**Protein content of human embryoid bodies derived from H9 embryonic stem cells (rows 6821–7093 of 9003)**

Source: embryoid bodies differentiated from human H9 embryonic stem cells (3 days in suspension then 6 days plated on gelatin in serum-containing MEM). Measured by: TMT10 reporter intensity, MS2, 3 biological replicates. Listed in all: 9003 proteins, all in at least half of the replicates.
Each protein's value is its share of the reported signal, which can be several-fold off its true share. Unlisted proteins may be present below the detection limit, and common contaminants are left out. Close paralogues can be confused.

{"rank": 6821, "gene": "ACYP2", "share (ppm)": 14}
{"rank": 6822, "gene": "UBE2L6", "share (ppm)": 14}
{"rank": 6823, "gene": "SZT2", "share (ppm)": 14}
{"rank": 6824, "gene": "HELQ", "share (ppm)": 14}
{"rank": 6825, "gene": "IVL", "share (ppm)": 14}
{"rank": 6826, "gene": "SPIRE1", "share (ppm)": 14}
{"rank": 6827, "gene": "TAF1B", "share (ppm)": 14}
{"rank": 6828, "gene": "THAP9", "share (ppm)": 14}
{"rank": 6829, "gene": "THEMIS2", "share (ppm)": 14}
{"rank": 6830, "gene": "ILRUN", "share (ppm)": 14}
{"rank": 6831, "gene": "FGFBP3", "share (ppm)": 14}
{"rank": 6832, "gene": "PTPRM", "share (ppm)": 14}
{"rank": 6833, "gene": "TOR4A", "share (ppm)": 14}
{"rank": 6834, "gene": "TMEM67", "share (ppm)": 14}
{"rank": 6835, "gene": "SLC41A3", "share (ppm)": 14}
{"rank": 6836, "gene": "NOMO1", "share (ppm)": 14}
{"rank": 6837, "gene": "PRNP", "share (ppm)": 14}
{"rank": 6838, "gene": "KCTD17", "share (ppm)": 14}
{"rank": 6839, "gene": "APBB2", "share (ppm)": 14}
{"rank": 6840, "gene": "GALNT17", "share (ppm)": 14}
{"rank": 6841, "gene": "HERPUD2", "share (ppm)": 14}
{"rank": 6842, "gene": "PEX13", "share (ppm)": 14}
{"rank": 6843, "gene": "DCP2", "share (ppm)": 14}
{"rank": 6844, "gene": "BRI3BP", "share (ppm)": 14}
{"rank": 6845, "gene": "PCNX3", "share (ppm)": 14}
{"rank": 6846, "gene": "DPH7", "share (ppm)": 14}
{"rank": 6847, "gene": "DES", "share (ppm)": 14}
{"rank": 6848, "gene": "NINL", "share (ppm)": 14}
{"rank": 6849, "gene": "RAB11FIP4", "share (ppm)": 14}
{"rank": 6850, "gene": "PHETA1", "share (ppm)": 14}
{"rank": 6851, "gene": "LIN9", "share (ppm)": 14}
{"rank": 6852, "gene": "GPBP1", "share (ppm)": 14}
{"rank": 6853, "gene": "TMCC1", "share (ppm)": 14}
{"rank": 6854, "gene": "TRMT61B", "share (ppm)": 13}
{"rank": 6855, "gene": "CRTC1", "share (ppm)": 13}
{"rank": 6856, "gene": "RCHY1", "share (ppm)": 13}
{"rank": 6857, "gene": "ANKRD52", "share (ppm)": 13}
{"rank": 6858, "gene": "OSCP1", "share (ppm)": 13}
{"rank": 6859, "gene": "CNTRL", "share (ppm)": 13}
{"rank": 6860, "gene": "TRIM22", "share (ppm)": 13}
{"rank": 6861, "gene": "NFATC2IP", "share (ppm)": 13}
{"rank": 6862, "gene": "RHBDF2", "share (ppm)": 13}
{"rank": 6863, "gene": "CDR2L", "share (ppm)": 13}
{"rank": 6864, "gene": "SLC11A2", "share (ppm)": 13}
{"rank": 6865, "gene": "TSC22D4", "share (ppm)": 13}
{"rank": 6866, "gene": "KIT", "share (ppm)": 13}
{"rank": 6867, "gene": "DENND2B", "share (ppm)": 13}
{"rank": 6868, "gene": "RNF185", "share (ppm)": 13}
{"rank": 6869, "gene": "TMEM41A", "share (ppm)": 13}
{"rank": 6870, "gene": "ATP2B3", "share (ppm)": 13}
{"rank": 6871, "gene": "PPP1R12B", "share (ppm)": 13}
{"rank": 6872, "gene": "TOX", "share (ppm)": 13}
{"rank": 6873, "gene": "YPEL5", "share (ppm)": 13}
{"rank": 6874, "gene": "POMGNT2", "share (ppm)": 13}
{"rank": 6875, "gene": "ZNF738", "share (ppm)": 13}
{"rank": 6876, "gene": "CARS", "share (ppm)": 13}
{"rank": 6877, "gene": "CAMLG", "share (ppm)": 13}
{"rank": 6878, "gene": "SESN2", "share (ppm)": 13}
{"rank": 6879, "gene": "MBD2", "share (ppm)": 13}
{"rank": 6880, "gene": "RAB19", "share (ppm)": 13}
{"rank": 6881, "gene": "DERPC", "share (ppm)": 13}
{"rank": 6882, "gene": "MACO1", "share (ppm)": 13}
{"rank": 6883, "gene": "ALKBH8", "share (ppm)": 13}
{"rank": 6884, "gene": "EVI5L", "share (ppm)": 13}
{"rank": 6885, "gene": "DOP1A", "share (ppm)": 13}
{"rank": 6886, "gene": "TMEM38B", "share (ppm)": 13}
{"rank": 6887, "gene": "ZNF189", "share (ppm)": 13}
{"rank": 6888, "gene": "VAMP7", "share (ppm)": 13}
{"rank": 6889, "gene": "PITPNC1", "share (ppm)": 13}
{"rank": 6890, "gene": "PAG1", "share (ppm)": 13}
{"rank": 6891, "gene": "MED26", "share (ppm)": 13}
{"rank": 6892, "gene": "RAB24", "share (ppm)": 13}
{"rank": 6893, "gene": "E2F3", "share (ppm)": 13}
{"rank": 6894, "gene": "CENPS", "share (ppm)": 13}
{"rank": 6895, "gene": "ZNF627", "share (ppm)": 13}
{"rank": 6896, "gene": "TRMT44", "share (ppm)": 13}
{"rank": 6897, "gene": "REXO1", "share (ppm)": 13}
{"rank": 6898, "gene": "HERC5", "share (ppm)": 13}
{"rank": 6899, "gene": "ADGRE5", "share (ppm)": 13}
{"rank": 6900, "gene": "ZNF655", "share (ppm)": 13}
{"rank": 6901, "gene": "IFI35", "share (ppm)": 13}
{"rank": 6902, "gene": "TMEM222", "share (ppm)": 13}
{"rank": 6903, "gene": "ZNF554", "share (ppm)": 13}
{"rank": 6904, "gene": "PVR", "share (ppm)": 13}
{"rank": 6905, "gene": "PROCR", "share (ppm)": 13}
{"rank": 6906, "gene": "C6orf89", "share (ppm)": 13}
{"rank": 6907, "gene": "SOX13", "share (ppm)": 13}
{"rank": 6908, "gene": "PRDM2", "share (ppm)": 13}
{"rank": 6909, "gene": "CPNE8", "share (ppm)": 13}
{"rank": 6910, "gene": "SULT1A1", "share (ppm)": 13}
{"rank": 6911, "gene": "COL9A2", "share (ppm)": 13}
{"rank": 6912, "gene": "HIVEP1", "share (ppm)": 13}
{"rank": 6913, "gene": "NRIP1", "share (ppm)": 13}
{"rank": 6914, "gene": "CASP8AP2", "share (ppm)": 13}
{"rank": 6915, "gene": "B4GAT1", "share (ppm)": 13}
{"rank": 6916, "gene": "ETAA1", "share (ppm)": 13}
{"rank": 6917, "gene": "LARP1B", "share (ppm)": 13}
{"rank": 6918, "gene": "PDCD2", "share (ppm)": 13}
{"rank": 6919, "gene": "ZCCHC10", "share (ppm)": 13}
{"rank": 6920, "gene": "RBL1", "share (ppm)": 13}
{"rank": 6921, "gene": "VAMP4", "share (ppm)": 13}
{"rank": 6922, "gene": "SLC35F6", "share (ppm)": 13}
{"rank": 6923, "gene": "RNF216", "share (ppm)": 13}
{"rank": 6924, "gene": "HAX1", "share (ppm)": 13}
{"rank": 6925, "gene": "TET1", "share (ppm)": 13}
{"rank": 6926, "gene": "NDOR1", "share (ppm)": 13}
{"rank": 6927, "gene": "CACFD1", "share (ppm)": 13}
{"rank": 6928, "gene": "AGO4", "share (ppm)": 13}
{"rank": 6929, "gene": "PLXNA3", "share (ppm)": 13}
{"rank": 6930, "gene": "FBXW11", "share (ppm)": 13}
{"rank": 6931, "gene": "GSDMA", "share (ppm)": 13}
{"rank": 6932, "gene": "BLOC1S1", "share (ppm)": 13}
{"rank": 6933, "gene": "TMEM165", "share (ppm)": 13}
{"rank": 6934, "gene": "SCO2", "share (ppm)": 13}
{"rank": 6935, "gene": "SNRNP48", "share (ppm)": 13}
{"rank": 6936, "gene": "RHBDF1", "share (ppm)": 13}
{"rank": 6937, "gene": "COCH", "share (ppm)": 13}
{"rank": 6938, "gene": "COX7C", "share (ppm)": 13}
{"rank": 6939, "gene": "EFNB2", "share (ppm)": 13}
{"rank": 6940, "gene": "PTP4A2", "share (ppm)": 13}
{"rank": 6941, "gene": "TNFRSF10B", "share (ppm)": 13}
{"rank": 6942, "gene": "CASZ1", "share (ppm)": 13}
{"rank": 6943, "gene": "SSH3", "share (ppm)": 13}
{"rank": 6944, "gene": "ZNF593", "share (ppm)": 13}
{"rank": 6945, "gene": "DNAJC15", "share (ppm)": 13}
{"rank": 6946, "gene": "DMAC2L", "share (ppm)": 13}
{"rank": 6947, "gene": "TPM1", "share (ppm)": 13}
{"rank": 6948, "gene": "USP38", "share (ppm)": 13}
{"rank": 6949, "gene": "SELENOK", "share (ppm)": 13}
{"rank": 6950, "gene": "GAMT", "share (ppm)": 13}
{"rank": 6951, "gene": "ZMYND19", "share (ppm)": 13}
{"rank": 6952, "gene": "ABTB3", "share (ppm)": 13}
{"rank": 6953, "gene": "ZNF775", "share (ppm)": 13}
{"rank": 6954, "gene": "LAYN", "share (ppm)": 13}
{"rank": 6955, "gene": "CHAC2", "share (ppm)": 13}
{"rank": 6956, "gene": "NR2C2AP", "share (ppm)": 13}
{"rank": 6957, "gene": "TYSND1", "share (ppm)": 13}
{"rank": 6958, "gene": "FASTKD3", "share (ppm)": 13}
{"rank": 6959, "gene": "HELZ2", "share (ppm)": 13}
{"rank": 6960, "gene": "PRDM11", "share (ppm)": 13}
{"rank": 6961, "gene": "ZFHX4", "share (ppm)": 13}
{"rank": 6962, "gene": "IRF6", "share (ppm)": 13}
{"rank": 6963, "gene": "RARRES2", "share (ppm)": 13}
{"rank": 6964, "gene": "SHCBP1", "share (ppm)": 13}
{"rank": 6965, "gene": "MAN2B2", "share (ppm)": 13}
{"rank": 6966, "gene": "C2CD2", "share (ppm)": 13}
{"rank": 6967, "gene": "TIMM10B", "share (ppm)": 12}
{"rank": 6968, "gene": "PMM1", "share (ppm)": 12}
{"rank": 6969, "gene": "STYX", "share (ppm)": 12}
{"rank": 6970, "gene": "STXBP6", "share (ppm)": 12}
{"rank": 6971, "gene": "SLC25A10", "share (ppm)": 12}
{"rank": 6972, "gene": "KMT2C", "share (ppm)": 12}
{"rank": 6973, "gene": "MAPK1IP1L", "share (ppm)": 12}
{"rank": 6974, "gene": "IFT70B/IFT70A", "share (ppm)": 12}
{"rank": 6975, "gene": "CGAS", "share (ppm)": 12}
{"rank": 6976, "gene": "SPRY4", "share (ppm)": 12}
{"rank": 6977, "gene": "COL4A6", "share (ppm)": 12}
{"rank": 6978, "gene": "EMP3", "share (ppm)": 12}
{"rank": 6979, "gene": "RGP1", "share (ppm)": 12}
{"rank": 6980, "gene": "FANCG", "share (ppm)": 12}
{"rank": 6981, "gene": "ENOSF1", "share (ppm)": 12}
{"rank": 6982, "gene": "PABPC5", "share (ppm)": 12}
{"rank": 6983, "gene": "MED28", "share (ppm)": 12}
{"rank": 6984, "gene": "DENND5A", "share (ppm)": 12}
{"rank": 6985, "gene": "VGF", "share (ppm)": 12}
{"rank": 6986, "gene": "EAF1", "share (ppm)": 12}
{"rank": 6987, "gene": "ZNF777", "share (ppm)": 12}
{"rank": 6988, "gene": "SESN3", "share (ppm)": 12}
{"rank": 6989, "gene": "CEP128", "share (ppm)": 12}
{"rank": 6990, "gene": "MAPK10", "share (ppm)": 12}
{"rank": 6991, "gene": "MT1E", "share (ppm)": 12}
{"rank": 6992, "gene": "DCUN1D3", "share (ppm)": 12}
{"rank": 6993, "gene": "GRAMD2B", "share (ppm)": 12}
{"rank": 6994, "gene": "RTTN", "share (ppm)": 12}
{"rank": 6995, "gene": "METTL18", "share (ppm)": 12}
{"rank": 6996, "gene": "MRNIP", "share (ppm)": 12}
{"rank": 6997, "gene": "IGFBP4", "share (ppm)": 12}
{"rank": 6998, "gene": "TRIM11", "share (ppm)": 12}
{"rank": 6999, "gene": "UPF3A", "share (ppm)": 12}
{"rank": 7000, "gene": "MFSD4B", "share (ppm)": 12}
{"rank": 7001, "gene": "DKK1", "share (ppm)": 12}
{"rank": 7002, "gene": "B3GALT6", "share (ppm)": 12}
{"rank": 7003, "gene": "SCUBE3", "share (ppm)": 12}
{"rank": 7004, "gene": "CTDSPL", "share (ppm)": 12}
{"rank": 7005, "gene": "TAF1A", "share (ppm)": 12}
{"rank": 7006, "gene": "DESI1", "share (ppm)": 12}
{"rank": 7007, "gene": "SMCR8", "share (ppm)": 12}
{"rank": 7008, "gene": "PDK2", "share (ppm)": 12}
{"rank": 7009, "gene": "PDE3A", "share (ppm)": 12}
{"rank": 7010, "gene": "FPGT", "share (ppm)": 12}
{"rank": 7011, "gene": "EFCAB7", "share (ppm)": 12}
{"rank": 7012, "gene": "AMBRA1", "share (ppm)": 12}
{"rank": 7013, "gene": "PDE1C", "share (ppm)": 12}
{"rank": 7014, "gene": "CDC25C", "share (ppm)": 12}
{"rank": 7015, "gene": "CEP72", "share (ppm)": 12}
{"rank": 7016, "gene": "RC3H2", "share (ppm)": 12}
{"rank": 7017, "gene": "EIF2B4", "share (ppm)": 12}
{"rank": 7018, "gene": "NFATC3", "share (ppm)": 12}
{"rank": 7019, "gene": "DNAH14", "share (ppm)": 12}
{"rank": 7020, "gene": "APLF", "share (ppm)": 12}
{"rank": 7021, "gene": "FLRT2", "share (ppm)": 12}
{"rank": 7022, "gene": "PCIF1", "share (ppm)": 12}
{"rank": 7023, "gene": "POMGNT1", "share (ppm)": 12}
{"rank": 7024, "gene": "ASF1B", "share (ppm)": 12}
{"rank": 7025, "gene": "SNX16", "share (ppm)": 12}
{"rank": 7026, "gene": "NDST1", "share (ppm)": 12}
{"rank": 7027, "gene": "KHNYN", "share (ppm)": 12}
{"rank": 7028, "gene": "TSPYL5", "share (ppm)": 12}
{"rank": 7029, "gene": "NECAB2", "share (ppm)": 12}
{"rank": 7030, "gene": "CDCA3", "share (ppm)": 12}
{"rank": 7031, "gene": "AK6", "share (ppm)": 12}
{"rank": 7032, "gene": "NPR2", "share (ppm)": 12}
{"rank": 7033, "gene": "JAM2", "share (ppm)": 12}
{"rank": 7034, "gene": "SRF", "share (ppm)": 12}
{"rank": 7035, "gene": "PRKAR1B", "share (ppm)": 12}
{"rank": 7036, "gene": "TRPC4AP", "share (ppm)": 12}
{"rank": 7037, "gene": "DEPDC1B", "share (ppm)": 12}
{"rank": 7038, "gene": "MEF2D", "share (ppm)": 12}
{"rank": 7039, "gene": "MCFD2", "share (ppm)": 12}
{"rank": 7040, "gene": "PPCDC", "share (ppm)": 12}
{"rank": 7041, "gene": "FOXN3", "share (ppm)": 12}
{"rank": 7042, "gene": "CP", "share (ppm)": 12}
{"rank": 7043, "gene": "CIAO2A", "share (ppm)": 12}
{"rank": 7044, "gene": "TNKS", "share (ppm)": 12}
{"rank": 7045, "gene": "GSTT1", "share (ppm)": 12}
{"rank": 7046, "gene": "TNRC6C", "share (ppm)": 12}
{"rank": 7047, "gene": "CXCL12", "share (ppm)": 12}
{"rank": 7048, "gene": "ZNF397", "share (ppm)": 12}
{"rank": 7049, "gene": "LRP6", "share (ppm)": 12}
{"rank": 7050, "gene": "BEND5", "share (ppm)": 12}
{"rank": 7051, "gene": "ACVR2B", "share (ppm)": 12}
{"rank": 7052, "gene": "TSTD1", "share (ppm)": 12}
{"rank": 7053, "gene": "BRWD3", "share (ppm)": 12}
{"rank": 7054, "gene": "TXN2", "share (ppm)": 12}
{"rank": 7055, "gene": "MAPK8IP3", "share (ppm)": 12}
{"rank": 7056, "gene": "BLTP2", "share (ppm)": 12}
{"rank": 7057, "gene": "RFXANK", "share (ppm)": 12}
{"rank": 7058, "gene": "CNST", "share (ppm)": 12}
{"rank": 7059, "gene": "SLC30A7", "share (ppm)": 12}
{"rank": 7060, "gene": "FHIP2B", "share (ppm)": 12}
{"rank": 7061, "gene": "ATP5ME", "share (ppm)": 12}
{"rank": 7062, "gene": "RANBP10", "share (ppm)": 12}
{"rank": 7063, "gene": "VHL", "share (ppm)": 12}
{"rank": 7064, "gene": "AMZ2", "share (ppm)": 12}
{"rank": 7065, "gene": "FIGNL2", "share (ppm)": 12}
{"rank": 7066, "gene": "TRIM4", "share (ppm)": 12}
{"rank": 7067, "gene": "AMOTL1", "share (ppm)": 12}
{"rank": 7068, "gene": "FAM3A", "share (ppm)": 12}
{"rank": 7069, "gene": "INO80C", "share (ppm)": 12}
{"rank": 7070, "gene": "RCE1", "share (ppm)": 12}
{"rank": 7071, "gene": "GRHL2", "share (ppm)": 12}
{"rank": 7072, "gene": "AFTPH", "share (ppm)": 12}
{"rank": 7073, "gene": "M0R2C6", "share (ppm)": 12}
{"rank": 7074, "gene": "MAP1LC3A", "share (ppm)": 12}
{"rank": 7075, "gene": "FAM20B", "share (ppm)": 12}
{"rank": 7076, "gene": "FDX1", "share (ppm)": 12}
{"rank": 7077, "gene": "ZSCAN25", "share (ppm)": 12}
{"rank": 7078, "gene": "CCPG1", "share (ppm)": 12}
{"rank": 7079, "gene": "CLEC11A", "share (ppm)": 12}
{"rank": 7080, "gene": "ZNF141", "share (ppm)": 12}
{"rank": 7081, "gene": "RPS6KC1", "share (ppm)": 12}
{"rank": 7082, "gene": "EPC1", "share (ppm)": 12}
{"rank": 7083, "gene": "PPP2R3C", "share (ppm)": 12}
{"rank": 7084, "gene": "ZBTB12", "share (ppm)": 12}
{"rank": 7085, "gene": "WDR20", "share (ppm)": 12}
{"rank": 7086, "gene": "GPAM", "share (ppm)": 12}
{"rank": 7087, "gene": "TMT1A", "share (ppm)": 12}
{"rank": 7088, "gene": "PIGO", "share (ppm)": 12}
{"rank": 7089, "gene": "DDX3Y", "share (ppm)": 12}
{"rank": 7090, "gene": "SSNA1", "share (ppm)": 12}
{"rank": 7091, "gene": "HAAO", "share (ppm)": 12}
{"rank": 7092, "gene": "PIGL", "share (ppm)": 12}
{"rank": 7093, "gene": "SORCS2", "share (ppm)": 12}